== LDBPK_280980 (Ribonucleoside-diphosphate reductase), Leishmania donovani ==

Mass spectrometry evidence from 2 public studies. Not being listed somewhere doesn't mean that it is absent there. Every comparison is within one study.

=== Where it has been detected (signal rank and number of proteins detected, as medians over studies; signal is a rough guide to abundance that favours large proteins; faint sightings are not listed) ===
- cultured cells	#350 of 5800 (2 studies, 250 to 440)
- axenic amastigotes	#820 of 2500 (1 study)

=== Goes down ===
- 24 h putrescine starvation vs putrescine-supplemented 0 h — Leishmania donovani ornithine decarboxylase deletion (del-odc) promastigotes — 1.9× (n=3)
- 48 h putrescine starvation vs putrescine-supplemented 0 h — Leishmania donovani ornithine decarboxylase deletion (del-odc) promastigotes — 2.8× (n=3)
- 48 h spermidine starvation vs spermidine-supplemented 0 h — Leishmania donovani spermidine synthase deletion (del-spdsyn) promastigotes — 1.7× (n=3)